Ferulic acid

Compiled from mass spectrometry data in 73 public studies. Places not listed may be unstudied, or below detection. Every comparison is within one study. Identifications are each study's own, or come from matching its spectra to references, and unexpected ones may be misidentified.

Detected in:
  urine (Homo sapiens): 7 studies
  feces (Homo sapiens): 7 studies
  cecal contents (Mus musculus): 5 studies
  feces (Mus musculus): 4 studies
  blood serum (Mus musculus): 4 studies
  blood plasma (Mus musculus): 4 studies
  blood serum (Homo sapiens): 3 studies
  blood plasma (Homo sapiens): 3 studies
  cecal contents (Mus musculus with Clostridium sporogenes): 2 studies
  feces (Mus musculus with Clostridium sporogenes): 2 studies
  urine (Mus musculus): 2 studies
  urine (Mus musculus with Clostridium sporogenes): 2 studies
  liver (Mus musculus): 2 studies
  cecum (Mus musculus): 2 studies
  colon contents (Mus musculus): 2 studies
  leaf (Zea mays): 2 studies
  cultured cells (Acinetobacter johnsonii): 1 study
  cultured cells (Acinetobacter radioresistens): 1 study
  edible part (Allium sativum): 1 study
  bulb (Allium sativum): 1 study
  whole animal (Aphaenogaster picea): 1 study
  inflorescence (Arabidopsis thaliana): 1 study
  leaf (Arabidopsis thaliana): 1 study
  root (Arabidopsis thaliana): 1 study
  edible part (Beta vulgaris): 1 study
  duodenum (Canis lupus familiaris): 1 study
  ileum (Canis lupus familiaris): 1 study
  colon (Canis lupus familiaris): 1 study
  rectum (Canis lupus familiaris): 1 study
  blood serum (Canis lupus familiaris): 1 study
  milk (Capra hircus): 1 study
  edible part (Capsicum annuum): 1 study
  edible part (Cicer arietinum): 1 study
  mother bulb (Corydalis yanhusuo): 1 study
  son bulb (Corydalis yanhusuo): 1 study
  root (Cynodon transvaalensis with Belonolaimus longicaudatus): 1 study
  edible part (Daucus carota): 1 study
  fruit (Eriobotrya japonica): 1 study
  feces (Felis catus): 1 study
  edible part (Glycine max): 1 study
  pancreas (Homo sapiens): 1 study
  jejunum lumen (Homo sapiens): 1 study
  intestinal lumen (Homo sapiens): 1 study
  stool (Homo sapiens): 1 study
  fruit (Malus domestica): 1 study
  gut (Mus musculus): 1 study
  feces (Mus musculus with Bacteroides acidifaciens): 1 study
  feces (Mus musculus with Clostridia): 1 study
  feces (Mus musculus with Escherichia coli): 1 study
  cecal contents (Mus musculus with Clostridioides difficile): 1 study
  kidney cortex (Mus musculus): 1 study
  cecal contents (Mus musculus with Bacteroides thetaiotaomicron with Clostridium sporogenes with Escherichia coli): 1 study
  cecal contents (Mus musculus with Bacteroides thetaiotaomicron with Clostridium sporogenes with Escherichia coli with Clostridioides difficile): 1 study
  cecal contents (Mus musculus with Bacteroides thetaiotaomicron with Collinsella aerofaciens with Eubacterium rectale with Parabacteroides distasonis with Edwardsiella tarda): 1 study
  cecal contents (Mus musculus with Bacteroides thetaiotaomicron with Collinsella aerofaciens with Eubacterium rectale with Parabacteroides distasonis with Edwardsiella tarda with Clostridium sporogenes): 1 study
  cecal contents (Mus musculus with Bacteroides thetaiotaomicron): 1 study
  cecal contents (Mus musculus with Anaerostipes sp.): 1 study
  cecal contents (Mus musculus with Citrobacter portucalensis): 1 study
  feces (Mus musculus with Bacteroides thetaiotaomicron with Collinsella aerofaciens with Eubacterium rectale with Parabacteroides distasonis with Edwardsiella tarda): 1 study
  feces (Mus musculus with Bacteroides thetaiotaomicron with Collinsella aerofaciens with Eubacterium rectale with Parabacteroides distasonis with Edwardsiella tarda with Clostridium sporogenes): 1 study
  feces (Mus musculus with Bacteroides thetaiotaomicron): 1 study
  urine (Mus musculus with Bacteroides thetaiotaomicron with Collinsella aerofaciens with Eubacterium rectale with Parabacteroides distasonis with Edwardsiella tarda): 1 study
  urine (Mus musculus with Bacteroides thetaiotaomicron with Collinsella aerofaciens with Eubacterium rectale with Parabacteroides distasonis with Edwardsiella tarda with Clostridium sporogenes): 1 study
  urine (Mus musculus with Bacteroides thetaiotaomicron): 1 study
  feces (Mus musculus with Anaerostipes sp.): 1 study
  feces (Mus musculus with Citrobacter portucalensis): 1 study
  blood serum (Mus musculus with Bacteroides thetaiotaomicron with Collinsella aerofaciens with Eubacterium rectale with Parabacteroides distasonis with Edwardsiella tarda): 1 study
  blood serum (Mus musculus with Bacteroides thetaiotaomicron with Collinsella aerofaciens with Eubacterium rectale with Parabacteroides distasonis with Edwardsiella tarda with Clostridium sporogenes): 1 study
  blood plasma (Mus musculus with Plasmodium chabaudi): 1 study
  hippocampus (Mus musculus): 1 study
  hypothalamus (Mus musculus): 1 study
  medulla (Mus musculus): 1 study
  midbrain (Mus musculus): 1 study
  olfactory bulb (Mus musculus): 1 study
  pons (Mus musculus): 1 study
  thalamus (Mus musculus): 1 study
  basal ganglia (Mus musculus): 1 study
  cecum (Mus musculus with Escherichia coli): 1 study
  cecal contents (Mus musculus with Eggerthella lenta): 1 study
  large intestine contents (Mus musculus): 1 study
  large intestine contents (Mus musculus with Eggerthella lenta): 1 study
  small intestine contents (Mus musculus): 1 study
  small intestine contents (Mus musculus with Eggerthella lenta): 1 study
  colon mucosa (Mus musculus): 1 study
  stomach contents (Mus musculus): 1 study
  proximal small intestine contents (Mus musculus): 1 study
  mid small intestine contents (Mus musculus): 1 study
  distal small intestine contents (Mus musculus): 1 study
  edible part (Musa acuminata): 1 study
  edible part (Ocimum basilicum): 1 study
  leaf (Ocimum basilicum): 1 study
  edible part (Olea europaea): 1 study
  whole plant (Oryza sativa): 1 study
  leaf (Oryza sativa): 1 study
  rumen fluid (Ovis aries): 1 study
  leaf (Panicum maximum): 1 study
  edible part (Phaseolus vulgaris): 1 study
  fruit (Phoenix dactylifera): 1 study
  urine (Rattus norvegicus): 1 study
  blood serum (Rattus norvegicus): 1 study
  edible part (Solanum lycopersicum): 1 study
  fruit (Solanum lycopersicum): 1 study
  edible part (Spinacia oleracea): 1 study
  flag leaf (Triticum aestivum): 1 study
  cultured cells (Trypanosoma brucei brucei): 1 study
  endosperm (Zea mays): 1 study
  leaf (Zea mays with Cochliobolus heterostrophus): 1 study
  edible part (Zea mays): 1 study
  gut (microbial community with Mus musculus): 1 study
  feces (microbial community with Canis lupus familiaris): 1 study
  feces (microbial community with Homo sapiens): 1 study

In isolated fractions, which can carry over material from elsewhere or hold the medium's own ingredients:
  cultured cells, culture medium (Acinetobacter johnsonii): 1 study
  cultured cells, culture medium (Acinetobacter radioresistens): 1 study
  cultured cells, culture medium (Acutalibacter muris): 1 study
  cultured cells, culture medium (Akkermansia muciniphila): 1 study
  cultured cells, culture medium (Bacteroides caecimuris): 1 study
  cultured cells, culture medium (Bifidobacterium animalis): 1 study
  cultured cells, culture medium (Clostridium innocuum): 1 study
  cultured cells, culture medium (Enterocloster clostridioformis): 1 study
  cultured cells, culture medium (Enterococcus faecalis): 1 study
  cultured cells, culture medium (Flavonifractor plautii): 1 study
  cultured cells, culture medium (Limosilactobacillus reuteri): 1 study
  cultured cells, culture medium (Muribaculum intestinale): 1 study
  cultured cells, culture medium (Turicimonas muris): 1 study
  reactor water, culture medium (microbial community): 1 study

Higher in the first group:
  conventional microbiota vs germ-free — cecal contents of adult male Swiss Webster mice — 2.3x (n=3)
  Bacteroides thetaiotaomicron mono-colonization vs germ-free — cecal contents of adult male Swiss Webster mice — 1.5x (n=4)
  fiber-rich diet vs fiber-free diet — cecal contents of specific-pathogen-free female BALB/c mice — 23x (n=4)
  Limosilactobacillus reuteri culture vs uninoculated medium — culture supernatant of Lactobacillus reuteri grown anaerobically in modified BHI broth vs uninoculated modified BHI broth processed like culture supernatants — 1.6x (n=4)
  Enterocloster clostridioformis culture vs uninoculated medium — culture supernatant of Enterocloster clostridioformis grown anaerobically in modified BHI broth vs uninoculated modified BHI broth processed like culture supernatants — 2.3x (n=4)
  Escherichia coli colonization vs germ-free — feces of germ-free C57BL/6 mice — 2.1x (n=3)
  conventional microbiota vs germ-free — feces of adult male Swiss Webster mice — 2.6x (n=3)
  Bacteroides thetaiotaomicron mono-colonization vs germ-free — feces of adult male Swiss Webster mice — 1.7x (n=4)
  Cochliobolus heterostrophus inoculation vs mock, both at 28°C — leaves of 14-day-old maize plants — 4x (n=6)
  Cochliobolus heterostrophus inoculation vs mock, both after heat stress and return to 28°C — leaves of 14-day-old maize plants — 3.5x (n=4)
  six-member bacterial community vs germ-free — urine of adult male Swiss Webster mice — 1.6x (n=3)

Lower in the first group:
  wild-type C. difficile R20291 infection vs uninfected — cecal contents of gnotobiotic Swiss Webster mice colonized with B. thetaiotaomicron, C. sporogenes and E. coli — 2x (n=4)
  wild-type vs toxin-deficient C. difficile R20291 infection — cecal contents of gnotobiotic Swiss Webster mice colonized with B. thetaiotaomicron, C. sporogenes and E. coli — 2x (n=5)
  restraint stress (collected immediately) vs naive — caecal contents of adult male conventional C57BL/6J mice — 2.3x (n=7)
  restraint stress (collected 45 min later) vs naive — caecal contents of adult male conventional C57BL/6J mice — 2.8x (n=7)
  amoxicillin vs vehicle — luminal contents of the colon of C57BL/6 mice — 1.9x (n=5)
  Turicimonas muris culture vs uninoculated medium — culture supernatant of Turicimonas muris grown anaerobically in modified BHI broth vs uninoculated modified BHI broth processed like culture supernatants — 5.5x (n=4)
  Blautia coccoides culture vs uninoculated medium — culture supernatant of Blautia coccoides grown anaerobically in modified BHI broth vs uninoculated modified BHI broth processed like culture supernatants — 12x (n=4)
  clindamycin with placebo (days 26-28) vs baseline — feces of healthy adult domestic shorthair cats — 2.6x (n=8)
  clindamycin with synbiotic (days 26-28) vs baseline — feces of healthy adult domestic shorthair cats — 7x (n=8)
  clindamycin with placebo (end of 21-day treatment) vs baseline — feces of healthy adult domestic shorthair research cats — 11x (n=4)
  Clostridium sporogenes mono-colonization vs germ-free — feces of adult male Swiss Webster mice — 1.7x (n=4)
  high-fat diet vs chow diet — liver of adult male C57BL/6 mice — 2.5x (n=4)
  mild drought vs well watered, both nitrogen sufficient — shoots of Arabidopsis thaliana accession Col-0 — 1.7x (n=7)
  nitrogen deficiency vs nitrogen sufficient, both well watered — shoots of Arabidopsis thaliana accession Col-0 — 2.1x (n=6)
  combined drought and nitrogen deficiency vs well watered nitrogen sufficient — shoots of Arabidopsis thaliana accession Col-0 — 2x (n=8)
  mild drought vs well watered, both nitrogen sufficient — shoots of Arabidopsis thaliana accession Bur-0 — 1.6x (n=7); this study has 2 more such comparisons
  maturity period vs expansion period — son bulbs of field-grown Corydalis yanhusuo — 3.8x (n=3)
  fldC mutant vs wild-type Clostridium sporogenes colonization — urine of germ-free Swiss Webster mice mono-colonized with Clostridium sporogenes — 2.5x (n=3)
  last week before death vs more than 12 weeks before death — urine of patients with lung cancer — 3.3x (n=26)

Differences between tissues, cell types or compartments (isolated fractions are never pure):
  colon vs ileum — intestinal contents of healthy adult dogs — 4.6x higher (n=6)
  son bulb vs mother bulb, expansion period — Corydalis yanhusuo — 6.1x higher (n=3)